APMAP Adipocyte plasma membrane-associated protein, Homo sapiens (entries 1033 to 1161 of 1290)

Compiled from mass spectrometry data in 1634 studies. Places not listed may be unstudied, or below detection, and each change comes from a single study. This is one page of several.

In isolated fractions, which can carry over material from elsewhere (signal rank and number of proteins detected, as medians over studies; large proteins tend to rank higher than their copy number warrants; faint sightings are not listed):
HIPEC cells, extracellular vesicles (Homo sapiens with Human betaherpesvirus 5)  rank 650 of 2300 (1 study)
IMR-90 cells, soluble fraction  rank 1200 of 7100 (1 study)
spinal cord, synaptoneurosomes  rank 1100 of 5500 (1 study)
L363 cells, cell surface  rank 780 of 3000 (1 study)
plasma cells, cell surface  rank 870 of 3500 (1 study)
KE-37 cells, centrosomes  rank 810 of 3000 (1 study)
SH-SY5Y cells, mitochondria  rank 810 of 3000 (1 study)
LNCaP cells, extracellular vesicles  rank 930 of 3800 (1 study)
iPSC-derived astrocytes, extracellular vesicles  rank 910 of 3600 (1 study)
MDA-MB-231 cells, cytosol  rank 1000 of 4200 (1 study)
retina, lysis buffer extract  rank 1000 of 4400 (1 study)
Huh7 cells, cytoplasm  rank 1200 of 5700 (1 study)
iPSC-derived motor neurons, synaptosomes  rank 930 of 3300 (1 study)
BEAS-2B cells, nucleus  rank 1000 of 3600 (1 study)
brain white matter, myelin  rank 1200 of 4600 (1 study)
16HBE14o- cells, microvesicles (Homo sapiens with Mycobacteroides abscessus)  rank 1300 of 4500 (1 study)
iPSC-derived cardiac fibroblast matrix, decellularized extracellular matrix  rank 1600 of 5700 (1 study)
IMR-90 cells, insoluble fraction  rank 2100 of 7300 (1 study)

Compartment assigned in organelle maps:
endoplasmic reticulum  Flp-In 293 cells, MRC-5 cells, fibroblasts, HFFF2 cells, U2OS cells, liver, HEK293 cells, SGBS adipocytes, THP-1 cells, iNeurons, CFBE41o- cells, A549 cells

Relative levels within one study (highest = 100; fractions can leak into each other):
thyroid cancer cells 100, biliary tract cancer cell lines 83, central nervous system cancer cell lines 60, pleura cancer cell lines 52, down to haematopoietic and lymphoid cancer cell lines 18
hCMEC/D3 cells crude membranes 100, hCMEC/D3 cells plasma membrane 72, HBMEC/ciB cells crude membranes 62, HBMEC/ciB cells plasma membrane 45
HCC1569 cells 100, BT-549 cells 70, MCF7 cells 61, SK-BR-3 cells 56, down to HCC1954 cells 35
SUM185PE cells 100, MDA-MB-453 cells 45, BT-549 cells 44, HCC2157 cells 40, down to HCC1599 cells 27
cortical neurons 100, neural progenitor cells 49, induced pluripotent stem cells 38
hepatocytes 100, Kupffer cells 36, hepatic stellate cells 23, liver sinusoidal endothelial cells 14
foreskin fibroblasts 100, embryoid bodies 56, induced pluripotent stem cells 46
ECRF24 cells 100, A-498 cells 45, Caki-2 cells 40, ACHN cells 34, down to Caki-1 cells 27
BV-173 cells cell surface 100, SUP-B15 cells cell surface 81, TOM-1 cells cell surface 60, SEM cells cell surface 43, down to KOPN-8 cells cell surface 5
U-937 cells 100, HL-60 cells 89, ME-1 cells 83, PLB-985 cells 56, down to HEL92.1.7 cells 12
SK-MEL-3 cells 100, RPMI-7951 cells 58, G-361 cells 30, SH-4 cells 30, down to SK-MEL-1 cells 7
TALL-104 cells 100, Kasumi-10 cells 60, TANOUE cells 58, ALL-PO cells 56, down to RPMI-8402 cells 28
TT cells 100, KYSE-270 cells 64, SU.86.86 cells 32, COR-L24 cells 24
MKN cells 100, HFE cells 78, NUGC cells 44
fractions of trophectoderm stem cells: nanovesicles 100, whole 35, extracellular vesicles 34
SK-N-AS cells 100, CAL-33 cells 80, HEK293T cells 44, Jurkat cells 39
U2OS cells 100, RPE1 cells 86, HCT116 cells 60, HEK293T cells 44
HepG2 cells 100, SNU-387 cells 95, SNU-182 cells 59, HuH-6 cells 57, down to Hep3B cells 28
SK-MEL-2 cells 100, SK-MEL-147 cells 93, MCF7 cells 93, NCI-H1975 cells 77, down to K562 cells 11
SW1990 cells 100, AsPC-1 cells 63, HPAC cells 40, Panc 10.05 cells 39, down to MIA PaCa-2 cells 20
HepG2 cells 100, GAMG cells 61, A549 cells 59, MCF7 cells 45, down to HEK293 cells 7
HepG2 cells 100, SNU-387 cells 93, SNU-182 cells 59, Huh-6 cells 57, down to Hep3B cells 27
fractions of blood plasma: whole 100, extracellular vesicles 43, depleted of abundant proteins 15
GIN31 cells membranes 100, GIN8 cells membranes 51, GIN28 cells membranes 40, astrocytes membranes 37
OVSAHO cells 100, CaOV3 cells 74, IGROV1 cells 65, JHOC-5 cells 63, down to A2780 cells 25
BT-549 cells 100, MCF10A cells 48, MDA-MB-231 cells 39
fractions of HEK293T cells: REEP5-positive ER membrane vesicles 100, microsomes 10, whole 3
fractions of HEK293T cells: SEC61b-positive ER membrane vesicles 100, microsomes 15, whole 7
fractions of MDA-MB-231 cells: motile vesicles 100, large extracellular vesicles 82, blebbisomes 55, small extracellular vesicles 3

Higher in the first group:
24 h after induction vs uninduced, both DMSO vehicle [chromatin fraction of human BLaER1 cells]: 1.7× (n=3)
ARDS vs healthy control [sorted CD14++CD16- classical blood monocytes of adults]: 6.8× (n=4)
COVID-19 pneumonia vs healthy donors [Top14 abundant-protein-depleted blood plasma from adult humans]: 3.7× (n=10)
gastric carcinoma after surgery vs healthy controls [low molecular weight protein fraction of human serum]: 1.8× (n=13)
adipogenic differentiation (14 days) vs undifferentiated [human bone marrow-derived mesenchymal stromal cells expanded in culture]: 2.7× (n=5)
BT-549 triple-negative breast cancer cells vs non-tumorigenic MCF-10A cells [human BT-549 breast cancer cells vs human MCF-10A breast epithelial cells]: 2.1× (n=9)
complicated lesion vs healthy artery [human carotid artery tissue]: quantified only in Complicated lesion (n=5)
complicated lesion vs atheromatous plaque [human carotid artery tissue]: quantified only in Complicated lesion (n=5)
day 25 vs day 0 of differentiation [human cerebral organoids derived from stem cells]: 1.4× (n=4)
day 70 vs day 0 of differentiation [human cerebral organoids derived from stem cells]: 1.3× (n=4)
day 120 vs day 0 of differentiation [human cerebral organoids derived from stem cells]: 1.4× (n=4)
subarachnoid hemorrhage vs control [cerebrospinal fluid from human patients]: 1.9× (n=4)
colorectal adenocarcinoma vs matched benign colonic mucosa [colorectal adenocarcinoma tissue of colorectal cancer patients vs colonic mucosa of colorectal cancer patients]: 1.8× (n=15)
neurons vs neural progenitor cells [cortical neurons differentiated from human induced pluripotent stem cells vs neural progenitor cells differentiated from human induced pluripotent stem cells]: 2× (n=6)
cortical organoids (IDMA medium) vs undifferentiated iPSCs [10-week cortical organoids differentiated from human induced pluripotent stem cells vs human induced pluripotent stem cells (UCLiOO017-A-1 line)]: 4× (n=3)
cortical organoids (BrainPhys medium) vs undifferentiated iPSCs [10-week cortical organoids differentiated from human induced pluripotent stem cells vs human induced pluripotent stem cells (UCLiOO017-A-1 line)]: 4.2× (n=3)
STM METTL3 inhibitor vs DMSO [cultured human cells]: 1.3× (n=4)
rosiglitazone vs solvent control [adipocytes differentiated in culture from stromal vascular fraction cells of human subcutaneous adipose tissue]: 3.1× (n=7)
embryoid body differentiation vs undifferentiated stem cells [embryoid bodies differentiated from human HS980 embryonic stem cells vs human HS980 embryonic stem cells]: 1.4× (n=3)
Barrett's esophagus vs normal esophagus [esophageal biopsies from humans]: 5.8× (n=5)
5 µM DDI199 (48 h) vs untreated [patient-derived GNS166 glioma stem cells]: 2.1× (n=3)
5 µM FRB44 vs untreated [patient-derived GNS166 glioma stem cells cultured as adherent neural stem cell cultures]: 2.7× (n=4)
5 µM FRB56 vs untreated [patient-derived GNS166 glioma stem cells cultured as adherent neural stem cell cultures]: 2.7× (n=4)
YRDC knockdown vs control knockdown, both in high threonine medium [human GSC456 glioblastoma stem cells]: 1.5× (n=4)
MRPS27 knockout vs wild type [human HEK293 cells]: 2.7× (n=4)
chronic heat stress 39 °C for 4 days vs 37 °C, wild type [human HEK293T cells]: 1.6× (n=3)
chronic heat stress 39 °C for 4 days vs 37 °C, Hsp90α knockout [human HEK293T cells]: 1.5× (n=3)
MG132 vs DMSO in complete medium [human HEK293T cells]: 2.3× (n=4)
MG132 vs DMSO in cysteine-free medium [human HEK293T cells]: 3.6× (n=4)
LYSET knockout vs wild type [lysosomes purified from human HEK293T cells]: 1.6× (n=3)
high-dose deoxynivalenol vs DMSO vehicle [differentiated human HepaRG hepatocyte-like cells]: 1.8× (n=4)
day 20 of HC3X differentiation vs day 0 undifferentiated [human induced pluripotent stem cells undergoing hepatogenic differentiation]: 1.9× (n=4)
RSL3 vs vehicle (DMSO) [human HT-1080 fibrosarcoma cells]: 1.4× (n=3)
ionizing radiation-induced senescence vs proliferating cells [human hTERT RPE-1 retinal pigment epithelial cells]: 1.7× (n=4)
MERS-CoV infection (24 h) vs mock [human Huh7 hepatoma cells]: 1.3× (n=3)
replicative senescent vs proliferative, both ATP-supplemented [NP-40-insoluble fraction of human IMR90 lung fibroblasts]: 1.5× (n=4)
induced hepatocytes vs iPSCs, both control [induced hepatocytes differentiated from human iPSCs in culture vs human induced pluripotent stem cells]: 1.8× (n=5)
Ngn2-induced neurons (18 days) vs hiPSCs [human hiPSC-derived Ngn2-induced neurons vs human hiPSCs]: 4× (n=2)
day 1 vs day 0 of neuronal differentiation [H9 human embryonic stem cells differentiating into induced neurons by NGN2 induction]: 1.4× (n=2)
day 2 vs day 0 of neuronal differentiation [H9 human embryonic stem cells differentiating into induced neurons by NGN2 induction]: 2.4× (n=2)
day 4 vs day 0 of neuronal differentiation [H9 human embryonic stem cells differentiating into induced neurons by NGN2 induction]: 3× (n=2)
day 6 vs day 0 of neuronal differentiation [H9 human embryonic stem cells differentiating into induced neurons by NGN2 induction]: 3.7× (n=2); this study has 4 more such comparisons
9 days of differentiation vs undifferentiated iPSCs [human iPSC-derived NGN2-induced glial-free excitatory neurons (igNeurons) differentiated from iPSCs]: 4.6× (n=3)
day 40 neurons vs undifferentiated iPSCs [human iPSC-derived NGN2-induced glial-free excitatory neurons (igNeurons) differentiated from iPSCs]: 2.9× (n=3)
ATG12 knockout vs wild type [human H9 embryonic stem cell-derived induced neurons at day 20 of differentiation]: 1.6× (n=4)
day 7 of neuronal induction vs undifferentiated iPSCs [human iPSC-derived cells carrying doxycycline-inducible NGN2, cultured feeder-free]: 5.5× (n=3)
day 14 of neuronal induction vs undifferentiated iPSCs [human iPSC-derived cells carrying doxycycline-inducible NGN2, cultured feeder-free]: 5.2× (n=3)
aneurysm tissue without thrombus vs control aorta [infrarenal abdominal aorta tissue from human adults]: 2.1× (n=5)
JC polyomavirus infection (day 14) vs mock infection [small extracellular vesicles from the supernatant of human iPSC-derived astrocytes]: 1.7× (n=4)
JC polyomavirus infection (day 21) vs mock infection [small extracellular vesicles from the supernatant of human iPSC-derived astrocytes]: 1.8× (n=4)
JC polyomavirus infection (day 28) vs mock infection [small extracellular vesicles from the supernatant of human iPSC-derived astrocytes]: 1.9× (n=4)
day 60 vs day 5 of maturation, cTnC D65A mutant [human iPSC-derived cardiomyocytes]: 3× (n=3)
iPSC-derived endothelial cells (day 21) vs undifferentiated iPSCs [human iPSC-derived endothelial cells vs human induced pluripotent stem cells]: 2× (n=3)
day 17 of differentiation vs day 0 [human induced pluripotent stem cells differentiated into keratinocytes in culture]: 2.4× (n=5)
day 3 of neuronal differentiation vs undifferentiated iPSCs [human KOLF2.1J iPSCs differentiated into neurons in culture]: 4.2× (n=5)
day 7 of neuronal differentiation vs undifferentiated iPSCs [human KOLF2.1J iPSCs differentiated into neurons in culture]: 5.6× (n=5)
day 10 of neuronal differentiation vs undifferentiated iPSCs [human KOLF2.1J iPSCs differentiated into neurons in culture]: 4× (n=5)
day 14 of neuronal differentiation vs undifferentiated iPSCs [human KOLF2.1J iPSCs differentiated into neurons in culture]: 4.2× (n=5); this study has 2 more such comparisons
day 3 vs day 0 of doxycycline-induced NGN3 differentiation [human NGN3-inducible iPSC-derived neurons (NGN3m line) differentiated in culture]: 2.6× (n=3)
day 5 vs day 0 of doxycycline-induced NGN3 differentiation [human NGN3-inducible iPSC-derived neurons (NGN3m line) differentiated in culture]: 4.1× (n=3)
day 5 vs day 3 of doxycycline-induced NGN3 differentiation [human NGN3-inducible iPSC-derived neurons (NGN3m line) differentiated in culture]: 1.5× (n=3)
day 4 of differentiation vs day 0 iPSCs [human Ff-I01 iPSCs differentiated into hepatocyte-like cells in 2D culture]: 1.8× (n=2)
day 7 of differentiation vs day 0 iPSCs [human Ff-I01 iPSCs differentiated into hepatocyte-like cells in 2D culture]: 2.2× (n=3)
day 9 of differentiation vs day 0 iPSCs [human Ff-I01 iPSCs differentiated into hepatocyte-like cells in 2D culture]: 2.2× (n=3)
day 11 of differentiation vs day 0 iPSCs [human Ff-I01 iPSCs differentiated into hepatocyte-like cells in 2D culture]: 2.4× (n=3); this study has 3 more such comparisons
MYLIP knockdown vs non-targeting control [lysosomes isolated by Lyso-IP from human K562 CRISPRi cells (total lysosomal extract)]: 3× (n=3)
ATP6V1E1 knockdown vs non-targeting control [lysosomes isolated by Lyso-IP from human K562 CRISPRi cells (total lysosomal extract)]: 1.6× (n=3)
chromophobe renal cell carcinoma tumour vs adjacent healthy kidney tissue [adjacent non-tumour kidney tissue from patients with chromophobe renal cell carcinoma]: 2× (n=10)
hepatocellular carcinoma vs intrahepatic cholangiocarcinoma on normal liver [fresh-frozen tumour tissue from patients with liver or bile duct cancers]: 2.7× (n=6)
liver metastasis vs normal adjacent colon mucosa [liver tissue of patients with metastatic colorectal cancer vs colon tissue of patients with metastatic colorectal cancer]: 2.2× (n=4)
LNCaP prostate cancer cells vs benign RWPE-1 cells, both in MEM [human LNCaP prostate cancer cells vs human RWPE-1 benign prostate epithelial cells]: 1.9× (n=3)
compound T (48 h) vs DMSO [human LNCaP cells]: 2.1× (n=3)
day 15 of differentiation vs day 0, wild type [human LUHMES cells differentiated towards neurons in culture]: 2× (n=3)
TGF-β1 (10 days) vs untreated [human MCF10A cells]: 1.3× (n=2)
co-culture with neural progenitor cells vs spheroids alone [human MCF-7 breast cancer cells FACS-sorted from 3D spheroids]: 1.4× (n=4)
STARD7 shRNA knockdown vs control shRNA [human MCF7 breast cancer cells]: 1.9× (n=3)
long-term estrogen-deprived (LTED) vs parental, both serum-starved and unstimulated [human MCF7 breast cancer cells]: 1.9× (n=3)
long-term estrogen-deprived (LTED) cells in their own estrogen-free medium vs parental cells in normal medium [human MCF7 breast cancer cells]: 1.8× (n=3)
long-term estrogen deprivation vs parental regular medium [human MCF7 breast cancer cells]: 2× (n=3)
palbociclib (7 days) vs DMSO, in serum-containing medium [human MDA-MB-231 breast cancer cells]: 1.5× (n=2)
palbociclib (7 days) vs DMSO, serum-free medium for the last 24 h [human MDA-MB-231 breast cancer cells]: 1.6× (n=3)